Drosophila melanogaster CG3603, isoform A (CG3603) [Q9W4U2]

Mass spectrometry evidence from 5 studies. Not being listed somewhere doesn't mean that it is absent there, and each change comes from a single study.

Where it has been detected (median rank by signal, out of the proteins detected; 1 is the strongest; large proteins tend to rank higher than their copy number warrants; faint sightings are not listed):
midgut; #770 of 1900 (2 studies, 620 to 930)
head; #1500 of 5300 (1 study)
whole body; #1300 of 3100 (1 study)

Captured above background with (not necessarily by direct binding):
Golgi Mgat2-TurboID vs cytosolic V5-TurboID labeling — NeutrAvidin pull-downs of biotinylated proteins from fat body of Drosophila melanogaster larvae 6 h after wing imaginal disc ablation — 2.4× (n=3)
ER BirA*G3-ER vs cytosolic V5-TurboID labeling — NeutrAvidin pull-downs of biotinylated proteins from fat body of Drosophila melanogaster larvae 6 h after wing imaginal disc ablation — 2.3× (n=3)